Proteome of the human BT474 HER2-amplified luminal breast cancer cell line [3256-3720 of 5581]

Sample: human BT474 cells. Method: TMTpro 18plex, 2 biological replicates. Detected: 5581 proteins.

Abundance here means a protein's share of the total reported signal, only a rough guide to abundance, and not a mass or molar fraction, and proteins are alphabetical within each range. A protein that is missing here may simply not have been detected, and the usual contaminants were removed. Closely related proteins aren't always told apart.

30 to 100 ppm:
- AAR2 (Protein AAR2 homolog)
- ABI1 (Abl interactor 1)
- ABLIM1 (Actin-binding LIM protein 1)
- ABR (Active breakpoint cluster region-related protein)
- ACAD10 (Acyl-CoA dehydrogenase family member 10)
- ACP1 (Low molecular weight phosphotyrosine protein phosphatase)
- ACTR6 (Actin-related protein 6)
- ACYP1 (Acylphosphatase-1)
- ADD1 (Alpha-adducin)
- ADGRE5 (Adhesion G protein-coupled receptor E5)
- ADI1 (Acireductone dioxygenase)
- ADRM1 (Proteasomal ubiquitin receptor ADRM1)
- AGR3 (Anterior gradient protein 3)
- AKAP1 (A-kinase anchor protein 1, mitochondrial)
- AKT1 (RAC-alpha serine/threonine-protein kinase)
- ALG5 (Dolichyl-phosphate beta-glucosyltransferase)
- ALYREF (THO complex subunit 4)
- ANKRD52 (Serine/threonine-protein phosphatase 6 regulatory ankyrin repeat subunit C)
- ANKS1A (Ankyrin repeat and SAM domain-containing protein 1A)
- ANKZF1 (tRNA endonuclease ANKZF1)
- AP4E1 (AP-4 complex subunit epsilon-1)
- AP5Z1 (AP-5 complex subunit zeta-1)
- APPL2 (DCC-interacting protein 13-beta)
- AREL1 (Apoptosis-resistant E3 ubiquitin protein ligase 1)
- ARHGEF11 (Rho guanine nucleotide exchange factor 11)
- ARHGEF18 (Rho guanine nucleotide exchange factor 18)
- ARID2 (AT-rich interactive domain-containing protein 2)
- ARMC8 (Armadillo repeat-containing protein 8)
- ARRB1 (Beta-arrestin-1)
- ASAP1 (Arf-GAP with SH3 domain, ANK repeat and PH domain-containing protein 1)
- ASRGL1 (Isoaspartyl peptidase/L-asparaginase)
- ATE1 (Arginyl-tRNA--protein transferase 1)
- ATG12 (Ubiquitin-like protein ATG12)
- ATG2A (Autophagy-related protein 2 homolog A)
- ATP5F1D (ATP synthase F(1) complex subunit delta, mitochondrial)
- ATP6AP2 (Renin receptor)
- ATP6V1B2 (V-type proton ATPase subunit B, brain isoform)
- ATP6V1F (V-type proton ATPase subunit F)
- ATP7A (Copper-transporting ATPase 1)
- AVEN (Cell death regulator Aven)
- BAK1 (Bcl-2 homologous antagonist/killer)
- BBX (HMG box transcription factor BBX)
- BCKDK (Branched-chain alpha-ketoacid dehydrogenase kinase)
- BECN1 (Beclin-1)
- BLOC1S1 (Biogenesis of lysosome-related organelles complex 1 subunit 1)
- BOD1L1 (Biorientation of chromosomes in cell division protein 1-like 1)
- BRD9 (Bromodomain-containing protein 9)
- C1orf122 (Uncharacterized protein C1orf122)
- C5orf22 (UPF0489 protein C5orf22)
- C6orf132 (Uncharacterized protein C6orf132)
- C9orf78 (Splicing factor C9orf78)
- CAPN7 (Calpain-7)
- CARHSP1 (Calcium-regulated heat-stable protein 1)
- CASP7 (Caspase-7)
- CBX1 (Chromobox protein homolog 1)
- CCDC91 (Coiled-coil domain-containing protein 91)
- CCNB1 (G2/mitotic-specific cyclin-B1)
- CDC25C (M-phase inducer phosphatase 3)
- CDCA5 (Sororin)
- CDK5RAP2 (CDK5 regulatory subunit-associated protein 2)
- CDKAL1 (Threonylcarbamoyladenosine tRNA methylthiotransferase)
- CDV3 (Protein CDV3 homolog)
- CENPC (Centromere protein C)
- CENPQ (Centromere protein Q)
- CEP170B (Centrosomal protein of 170 kDa protein B)
- CHD1 (Chromodomain-helicase-DNA-binding protein 1)
- CHD7 (Chromodomain-helicase-DNA-binding protein 7)
- CHKA (Choline kinase alpha)
- CHTOP (Chromatin target of PRMT1 protein)
- CLEC16A (Protein CLEC16A)
- CLPTM1 (Putative lipid scramblase CLPTM1)
- CLTB (Clathrin light chain B)
- CNNM4 (Metal transporter CNNM4)
- CNOT10 (CCR4-NOT transcription complex subunit 10)
- COASY (Bifunctional coenzyme A synthase)
- COLEC12 (Collectin-12)
- COMTD1 (Catechol O-methyltransferase domain-containing protein 1)
- COPS7B (COP9 signalosome complex subunit 7b)
- COQ3 (Ubiquinone biosynthesis O-methyltransferase, mitochondrial)
- COX15 (Heme A synthase COX15)
- COX7A2L (Cytochrome c oxidase subunit 7A2-like, mitochondrial)
- CRYZL1 (Quinone oxidoreductase-like protein 1)
- CUTA (Protein CutA)
- CWC27 (Spliceosome-associated protein CWC27 homolog)
- CYB5A (Cytochrome b5)
- CYB5R4 (Cytochrome b5 reductase 4)
- DAAM1 (Disheveled-associated activator of morphogenesis 1)
- DAZAP1 (DAZ-associated protein 1)
- DDX19A (ATP-dependent RNA helicase DDX19A)
- DENND1A (DENN domain-containing protein 1A)
- DFFB (DNA fragmentation factor subunit beta)
- DHRS13 (Dehydrogenase/reductase SDR family member 13)
- DHX33 (ATP-dependent RNA helicase DHX33)
- DHX34 (Probable ATP-dependent RNA helicase DHX34)
- DIP2A (Disco-interacting protein 2 homolog A)
- DLG5 (Disks large homolog 5)
- DMAC2 (Distal membrane-arm assembly complex protein 2)
- DNAJB6 (DnaJ homolog subfamily B member 6)
- DNAJC3 (DnaJ homolog subfamily C member 3)
- DUS2 (tRNA-dihydrouridine(20) synthase [NAD(P)+]-like)
- DYRK1A (Dual specificity tyrosine-phosphorylation-regulated kinase 1A)
- EEF2K (Eukaryotic elongation factor 2 kinase)
- EHBP1 (EH domain-binding protein 1)
- EHHADH (Peroxisomal bifunctional enzyme)
- EHMT1 (Histone-lysine N-methyltransferase EHMT1)
- EIF1AD (Probable RNA-binding protein EIF1AD)
- EIF2D (Eukaryotic translation initiation factor 2D)
- EIF3K (Eukaryotic translation initiation factor 3 subunit K)
- EIF4ENIF1 (Eukaryotic translation initiation factor 4E transporter)
- EIPR1 (EARP and GARP complex-interacting protein 1)
- ELOA (Elongin-A)
- ELP3 (Elongator complex protein 3)
- ELP6 (Elongator complex protein 6)
- EML2 (Echinoderm microtubule-associated protein-like 2)
- ENDOD1 (Endonuclease domain-containing 1 protein)
- ENGASE (Cytosolic endo-beta-N-acetylglucosaminidase)
- ENOSF1 (Mitochondrial enolase superfamily member 1)
- EPCAM (Epithelial cell adhesion molecule)
- ERCC4 (DNA repair endonuclease XPF)
- ERCC5 (DNA excision repair protein ERCC-5)
- ERGIC3 (Endoplasmic reticulum-Golgi intermediate compartment protein 3)
- ETFDH (Electron transfer flavoprotein-ubiquinone oxidoreductase, mitochondrial)
- ETHE1 (Persulfide dioxygenase ETHE1, mitochondrial)
- EWSR1 (RNA-binding protein EWS)
- EXOSC9 (Exosome complex component RRP45)
- FADD (FAS-associated death domain protein)
- FAM120B (Constitutive coactivator of peroxisome proliferator-activated receptor gamma)
- FAM20B (Glycosaminoglycan xylosylkinase)
- FBXO7 (F-box only protein 7)
- FNBP1 (Formin-binding protein 1)
- FOXP1 (Forkhead box protein P1)
- FXR2 (RNA-binding protein FXR2)
- GALK1 (Galactokinase)
- GALNT10 (Polypeptide N-acetylgalactosaminyltransferase 10)
- GCC2 (GRIP and coiled-coil domain-containing protein 2)
- GGCX (Vitamin K-dependent gamma-carboxylase)
- GGT7 (Glutathione hydrolase 7)
- GIGYF2 (GRB10-interacting GYF protein 2)
- GLB1 (Beta-galactosidase)
- GNB1 (Guanine nucleotide-binding protein G(I)/G(S)/G(T) subunit beta-1)
- GNB1L (Guanine nucleotide-binding protein subunit beta-like protein 1)
- GNPAT (Dihydroxyacetone phosphate acyltransferase)
- GOLPH3L (Golgi phosphoprotein 3-like)
- GPATCH8 (G patch domain-containing protein 8)
- GPR107 (Protein GPR107)
- GPR89B (Golgi pH regulator B)
- GPRC5A (Retinoic acid-induced protein 3)
- GPT2 (Alanine aminotransferase 2)
- GRWD1 (Glutamate-rich WD repeat-containing protein 1)
- GTF2H3 (General transcription factor IIH subunit 3)
- H2AC25 (Histone H2A type 3)
- HAGH (Hydroxyacylglutathione hydrolase, mitochondrial)
- HELZ2 (3'-5' exoribonuclease HELZ2)
- HGD (Homogentisate 1,2-dioxygenase)
- HIRA (Protein HIRA)
- HMGCL (Hydroxymethylglutaryl-CoA lyase, mitochondrial)
- HNMT (Histamine N-methyltransferase)
- HOOK1 (Protein Hook homolog 1)
- HPF1 (Histone PARylation factor 1)
- HPS6 (BLOC-2 complex member HPS6)
- HSD17B7 (3-keto-steroid reductase/17-beta-hydroxysteroid dehydrogenase 7)
- HUS1 (Checkpoint protein HUS1)
- IFI16 (Gamma-interferon-inducible protein 16)
- IFIH1 (Interferon-induced helicase C domain-containing protein 1)
- IFIT5 (Interferon-induced protein with tetratricopeptide repeats 5)
- IGBP1 (Immunoglobulin-binding protein 1)
- IL18 (Interleukin-18)
- INIP (SOSS complex subunit C)
- INO80 (Chromatin-remodeling ATPase INO80)
- INTS5 (Integrator complex subunit 5)
- IQGAP2 (Ras GTPase-activating-like protein IQGAP2)
- IRF2BP1 (Interferon regulatory factor 2-binding protein 1)
- IRF6 (Interferon regulatory factor 6)
- ISCU (Iron-sulfur cluster assembly enzyme ISCU)
- ITFG1 (T-cell immunomodulatory protein)
- ITGA5 (Integrin alpha-5)
- ITGB2 (Integrin beta-2)
- JMJD6 (Bifunctional arginine demethylase and lysyl-hydroxylase JMJD6)
- JMY (Junction-mediating and -regulatory protein)
- JPT1 (Jupiter microtubule associated homolog 1)
- KANK2 (KN motif and ankyrin repeat domain-containing protein 2)
- KDELR1 (ER lumen protein-retaining receptor 1)
- KGD4 (Alpha-ketoglutarate dehydrogenase component 4)
- KHNYN (Protein KHNYN)
- KIAA1671 (Uncharacterized protein KIAA1671)
- KIF21A (Kinesin-like protein KIF21A)
- L2HGDH (L-2-hydroxyglutarate dehydrogenase, mitochondrial)
- LAMTOR2 (Ragulator complex protein LAMTOR2)
- LANCL1 (Glutathione S-transferase LANCL1)
- LCMT2 (tRNA wybutosine-synthesizing protein 4)
- LGMN (Legumain)
- LIG4 (DNA ligase 4)
- LLGL1 (Lethal(2) giant larvae protein homolog 1)
- LPIN1 (Phosphatidate phosphatase LPIN1)
- LRRC20 (Leucine-rich repeat-containing protein 20)
- LRRC8A (Volume-regulated anion channel subunit LRRC8A)
- LSM12 (Protein LSM12)
- LSM14B (Protein LSM14 homolog B)
- LSM4 (U6 snRNA-associated Sm-like protein LSm4)
- LYAR (Cell growth-regulating nucleolar protein)
- LYN (Tyrosine-protein kinase Lyn)
- LYPLAL1 (Lysophospholipase-like protein 1)
- MACO1 (Macoilin)
- MAPK14 (Mitogen-activated protein kinase 14)
- MAPKAPK2 (MAP kinase-activated protein kinase 2)
- MARCHF5 (E3 ubiquitin-protein ligase MARCHF5)
- MARF1 (Meiosis regulator and mRNA stability factor 1)
- MARK3 (MAP/microtubule affinity-regulating kinase 3)
- MB (Myoglobin)
- MB21D2 (Nucleotidyltransferase MB21D2)
- MBNL1 (Muscleblind-like protein 1)
- MCM3AP (Germinal-center associated nuclear protein)
- MCRIP1 (Mapk-regulated corepressor-interacting protein 1)
- MED12 (Mediator of RNA polymerase II transcription subunit 12)
- MED4 (Mediator of RNA polymerase II transcription subunit 4)
- MEGF9 (Multiple epidermal growth factor-like domains protein 9)
- MEN1 (Menin)
- METAP1 (Methionine aminopeptidase 1)
- METTL15 (12S rRNA N(4)-cytidine methyltransferase METTL15)
- METTL18 (Histidine protein methyltransferase 1 homolog)
- MGLL (Monoglyceride lipase)
- MICAL1 ([F-actin]-monooxygenase MICAL1)
- MICAL2 ([F-actin]-monooxygenase MICAL2)
- MIX23 (Protein MIX23)
- MLH1 (DNA mismatch repair protein Mlh1)
- MLKL (Mixed lineage kinase domain-like protein)
- MMAA (Methylmalonic aciduria type A protein, mitochondrial)
- MRPL16 (Large ribosomal subunit protein uL16m)
- MRPL18 (Large ribosomal subunit protein uL18m)
- MRPL23 (Large ribosomal subunit protein uL23m)
- MRPL50 (Large ribosomal subunit protein mL50)
- MRPL53 (Large ribosomal subunit protein mL53)
- MRPS18B (Small ribosomal subunit protein mS40)
- MT-ND4 (NADH-ubiquinone oxidoreductase chain 4)
- MT-ND5 (NADH-ubiquinone oxidoreductase chain 5)
- MTCL2 (Microtubule cross-linking factor 2)
- MTG2 (Mitochondrial ribosome-associated GTPase 2)
- MTMR1 (Phosphatidylinositol-3-phosphate phosphatase MTMR1)
- MTMR3 (Phosphatidylinositol-3,5-bisphosphate 3-phosphatase MTMR3)
- MYADM (Myeloid-associated differentiation marker)
- MYCBP (c-Myc-binding protein)
- MYDGF (Myeloid-derived growth factor)
- MYO5A (Unconventional myosin-Va)
- NARS2 (Asparaginyl-tRNA synthetase)
- NBEA (Neurobeachin)
- NBN (Nibrin)
- NCK1 (SH2/SH3 adapter protein NCK1)
- NDUFA10 (NADH dehydrogenase [ubiquinone] 1 alpha subcomplex subunit 10, mitochondrial)
- NDUFAB1 (Acyl carrier protein, mitochondrial)
- NDUFAF7 (Protein arginine methyltransferase NDUFAF7, mitochondrial)
- NDUFB1 (NADH dehydrogenase [ubiquinone] 1 beta subcomplex subunit 1)
- NDUFB10 (NADH dehydrogenase [ubiquinone] 1 beta subcomplex subunit 10)
- NDUFB3 (NADH dehydrogenase [ubiquinone] 1 beta subcomplex subunit 3)
- NENF (Neudesin)
- NEPRO (Nucleolus and neural progenitor protein)
- NEU1 (Sialidase-1)
- NFATC2IP (NFATC2-interacting protein)
- NFIA (Nuclear factor 1 A-type)
- NFKB2 (Nuclear factor NF-kappa-B p100 subunit)
- NFS1 (Cysteine desulfurase)
- NIPSNAP3A (Protein NipSnap homolog 3A)
- NKTR (NK-tumor recognition protein)
- NLE1 (Notchless protein homolog 1)
- NOL9 (Polynucleotide 5'-hydroxyl-kinase NOL9)
- NUDT15 (Nucleotide triphosphate diphosphatase NUDT15)
- NUP35 (Nucleoporin NUP35)
- NUP85 (Nuclear pore complex protein Nup85)
- OARD1 (ADP-ribose glycohydrolase OARD1)
- OSTC (Oligosaccharyltransferase complex subunit OSTC)
- OTUD6B (Deubiquitinase OTUD6B)
- P4HA2 (Prolyl 4-hydroxylase subunit alpha-2)
- PAAF1 (Proteasomal ATPase-associated factor 1)
- PAF1 (RNA polymerase II-associated factor 1 homolog)
- PALM2AKAP2 (PALM2-AKAP2 fusion protein)
- PANK2 (Pantothenate kinase 2, mitochondrial)
- PAPSS1 (Bifunctional 3'-phosphoadenosine 5'-phosphosulfate synthase 1)
- PARP9 (Protein mono-ADP-ribosyltransferase PARP9)
- PBX1 (Pre-B-cell leukemia transcription factor 1)
- PDCL (Phosducin-like protein)
- PEX16 (Peroxisomal membrane protein PEX16)
- PHF2 (Lysine-specific demethylase PHF2)
- PHF6 (PHD finger protein 6)
- PI4K2B (Phosphatidylinositol 4-kinase type 2-beta)
- PIGK (GPI-anchor transamidase)
- PKP2 (Plakophilin-2)
- PKP4 (Plakophilin-4)
- PNPO (Pyridoxine-5'-phosphate oxidase)
- POFUT1 (GDP-fucose protein O-fucosyltransferase 1)
- POGLUT3 (Protein O-glucosyltransferase 3)
- POLD4 (DNA polymerase delta subunit 4)
- POLR2C (DNA-directed RNA polymerase II subunit RPB3)
- POLR3B (DNA-directed RNA polymerase III subunit RPC2)
- PON2 (Serum paraoxonase/arylesterase 2)
- POP4 (Ribonuclease P protein subunit p29)
- PPOX (Protoporphyrinogen oxidase)
- PPP1CC (Serine/threonine-protein phosphatase PP1-gamma catalytic subunit)
- PPP2R5C (Serine/threonine-protein phosphatase 2A 56 kDa regulatory subunit gamma isoform)
- PPP4C (Serine/threonine-protein phosphatase 4 catalytic subunit)
- PPP6R1 (Serine/threonine-protein phosphatase 6 regulatory subunit 1)
- PRKCA (Protein kinase C alpha type)
- PROM2 (Prominin-2)
- PSMG1 (Proteasome assembly chaperone 1)
- PSMG3 (Proteasome assembly chaperone 3)
- PSPH (Phosphoserine phosphatase)
- PSTPIP2 (Proline-serine-threonine phosphatase-interacting protein 2)
- PTCD2 (Pentatricopeptide repeat-containing protein 2, mitochondrial)
- PTDSS1 (Phosphatidylserine synthase 1)
- PTER (N-acetyltaurine hydrolase)
- PTPN13 (Tyrosine-protein phosphatase non-receptor type 13)
- PXMP2 (Peroxisomal membrane protein 2)
- RAB13 (Ras-related protein Rab-13)
- RAB24 (Ras-related protein Rab-24)
- RAB30 (Ras-related protein Rab-30)
- RAB5B (Ras-related protein Rab-5B)
- RAB8A (Ras-related protein Rab-8A)
- RABAC1 (Prenylated Rab acceptor protein 1)
- RABEP1 (Rab GTPase-binding effector protein 1)
- RABL3 (Rab-like protein 3)
- RAF1 (RAF proto-oncogene serine/threonine-protein kinase)
- RAP2B (Ras-related protein Rap-2b)
- RAPH1 (Ras-associated and pleckstrin homology domains-containing protein 1)
- RASA3 (Ras GTPase-activating protein 3)
- RBM22 (Pre-mRNA-splicing factor RBM22)
- RBM26 (RNA-binding protein 26)
- RBPMS (RNA-binding protein with multiple splicing)
- RCOR3 (REST corepressor 3)
- REPS1 (RalBP1-associated Eps domain-containing protein 1)
- RGS10 (Regulator of G-protein signaling 10)
- RMND5A (E3 ubiquitin-protein transferase RMND5A)
- RNASEH2A (Ribonuclease H2 subunit A)
- RNF31 (E3 ubiquitin-protein ligase RNF31)
- RPA2 (Replication protein A 32 kDa subunit)
- RPS6KA3 (Ribosomal protein S6 kinase alpha-3)
- RRP7A (Ribosomal RNA-processing protein 7 homolog A)
- RUFY1 (RUN and FYVE domain-containing protein 1)
- RUNDC1 (RUN domain-containing protein 1)
- S100A6 (Protein S100-A6)
- S100P (Protein S100-P)
- SACS (Sacsin)
- SAFB2 (Scaffold attachment factor B2)
- SAMHD1 (Deoxynucleoside triphosphate triphosphohydrolase SAMHD1)
- SAP30BP (SAP30-binding protein)
- SARG (Specifically androgen-regulated gene protein)
- SATB2 (DNA-binding protein SATB2)
- SCO2 (Protein SCO2 homolog, mitochondrial)
- SDHC (Succinate dehydrogenase cytochrome b560 subunit, mitochondrial)
- SEC11A (Signal peptidase complex catalytic subunit SEC11A)
- SEMA3C (Semaphorin-3C)
- SENP7 (Sentrin-specific protease 7)
- SF3B5 (Splicing factor 3B subunit 5)
- SH2D4A (SH2 domain-containing protein 4A)
- SIN3B (Paired amphipathic helix protein Sin3b)
- SIX2 (Homeobox protein SIX2)
- SLC12A9 (Solute carrier family 12 member 9)
- SLC1A4 (Neutral amino acid transporter A)
- SLC25A17 (Peroxisomal membrane protein PMP34)
- SLC25A40 (Mitochondrial glutathione transporter SLC25A40)
- SLC27A6 (Long-chain fatty acid transport protein 6)
- SLC2A1 (Solute carrier family 2, facilitated glucose transporter member 1)
- SLC4A2 (Anion exchange protein 2)
- SMAD2 (Mothers against decapentaplegic homolog 2)
- SMG9 (Nonsense-mediated mRNA decay factor SMG9)
- SMNDC1 (Survival of motor neuron-related-splicing factor 30)
- SMPD1 (Sphingomyelin phosphodiesterase)
- SMYD3 (Histone-lysine N-methyltransferase SMYD3)
- SNX12 (Sorting nexin-12)
- SNX17 (Sorting nexin-17)
- SNX19 (Sorting nexin-19)
- SOAT1 (Sterol O-acyltransferase 1)
- SPAG5 (Sperm-associated antigen 5)
- SPART (Spartin)
- SPOUT1 (28S rRNA (uridine-N(3))-methyltransferase)
- SRA1 (Steroid receptor RNA activator 1)
- SRBD1 (S1 RNA-binding domain-containing protein 1)
- SRSF2 (Serine/arginine-rich splicing factor 2)
- SRSF6 (Serine/arginine-rich splicing factor 6)
- SRSF7 (Serine/arginine-rich splicing factor 7)
- SSR1 (Translocon-associated protein subunit alpha)
- STARD13 (StAR-related lipid transfer protein 13)
- STARD3 (StAR-related lipid transfer protein 3)
- STARD7 (StAR-related lipid transfer protein 7, mitochondrial)
- STEEP1 (STING ER exit protein)
- STK39 (STE20/SPS1-related proline-alanine-rich protein kinase)
- STRN (Striatin)
- STX8 (Syntaxin-8)
- SUZ12 (Polycomb protein SUZ12)
- TAB1 (TGF-beta-activated kinase 1 and MAP3K7-binding protein 1)
- TAF15 (TATA-binding protein-associated factor 2N)
- TAF5L (TAF5-like RNA polymerase II p300/CBP-associated factor-associated factor 65 kDa subunit 5L)
- TAF7 (Transcription initiation factor TFIID subunit 7)
- TAOK1 (Serine/threonine-protein kinase TAO1)
- TARBP1 (tRNA (guanosine(18)-2'-O)-methyltransferase TARBP1)
- TBP (TATA-box-binding protein)
- TCAF2 (TRPM8 channel-associated factor 2)
- TEAD4 (Transcriptional enhancer factor TEF-3)
- TECPR2 (Tectonin beta-propeller repeat-containing protein 2)
- TERF2 (Telomeric repeat-binding factor 2)
- TFCP2 (Alpha-globin transcription factor CP2)
- THBS1 (Thrombospondin-1)
- THRAP3 (Thyroid hormone receptor-associated protein 3)
- TIA1 (Cytotoxic granule associated RNA binding protein TIA1)
- TIAL1 (Nucleolysin TIAR)
- TIMM8B (Mitochondrial import inner membrane translocase subunit Tim8 B)
- TMCC3 (Transmembrane and coiled-coil domain protein 3)
- TMEM126A (Transmembrane protein 126A)
- TMEM164 (Transmembrane protein 164)
- TMEM209 (Transmembrane protein 209)
- TMEM30A (Cell cycle control protein 50A)
- TMEM62 (Transmembrane protein 62)
- TMEM70 (Transmembrane protein 70, mitochondrial)
- TMSB4X (Thymosin beta-4)
- TMT1A (Thiol S-methyltransferase TMT1A)
- TNRC6B (Trinucleotide repeat-containing gene 6B protein)
- TOE1 (Target of EGR1 protein 1)
- TOMM20 (Mitochondrial import receptor subunit TOM20 homolog)
- TOP3B (DNA topoisomerase 3-beta-1)
- TOR1A (Torsin-1A)
- TPM1 (Tropomyosin alpha-1 chain)
- TPM3 (Tropomyosin alpha-3 chain)
- TRA2A (Transformer-2 protein homolog alpha)
- TRIM16 (Tripartite motif-containing protein 16)
- TSC22D4 (TSC22 domain family protein 4)
- TSPAN15 (Tetraspanin-15)
- TSR2 (Pre-rRNA-processing protein TSR2 homolog)
- TST (Thiosulfate sulfurtransferase)
- TSTD1 (Thiosulfate:glutathione sulfurtransferase)
- TTC19 (Tetratricopeptide repeat protein 19, mitochondrial)
- TTC27 (Tetratricopeptide repeat protein 27)
- TTI1 (TELO2-interacting protein 1 homolog)
- TUBG1 (Tubulin gamma-1 chain)
- TWF2 (Twinfilin-2)
- TXNDC9 (Thioredoxin domain-containing protein 9)
- TXNL4A (Thioredoxin-like protein 4A)
- UBAC2 (Ubiquitin-associated domain-containing protein 2)
- UBE2T (Ubiquitin-conjugating enzyme E2 T)
- UBXN4 (UBX domain-containing protein 4)
- UCKL1 (Uridine-cytidine kinase-like 1)
- URM1 (Ubiquitin-related modifier 1)
- USP36 (Ubiquitin carboxyl-terminal hydrolase 36)
- USP53 (Ubiquitin carboxyl-terminal hydrolase 53)
- UTP23 (rRNA-processing protein UTP23 homolog)
- VAMP7 (Vesicle-associated membrane protein 7)
- VANGL1 (Vang-like protein 1)
- VAT1 (Synaptic vesicle membrane protein VAT-1 homolog)
- VMA22 (Vacuolar ATPase assembly protein VMA22)
- VPS26B (Vacuolar protein sorting-associated protein 26B)
- VPS28 (Vacuolar protein sorting-associated protein 28 homolog)
- WASHC3 (WASH complex subunit 3)
- WDR18 (WD repeat-containing protein 18)
- WDR55 (WD repeat-containing protein 55)
- WDR59 (GATOR2 complex protein WDR59)
- WDR81 (WD repeat-containing protein 81)
- WWC3 (Protein WWC3)
- XPO6 (Exportin-6)
- YRDC (Threonylcarbamoyl-AMP synthase)
- YTHDF2 (YTH domain-containing family protein 2)
- YY1 (Transcriptional repressor protein YY1)
- ZBTB21 (Zinc finger and BTB domain-containing protein 21)
- ZC3H4 (Zinc finger CCCH domain-containing protein 4)
- ZC3H7A (Zinc finger CCCH domain-containing protein 7A)
- ZC3H7B (Zinc finger CCCH domain-containing protein 7B)
- ZNF280C (Zinc finger protein 280C)
- ZNF827 (Zinc finger protein 827)
- ZNF830 (Zinc finger protein 830)
- ZNG1C (Zinc-regulated GTPase metalloprotein activator 1C)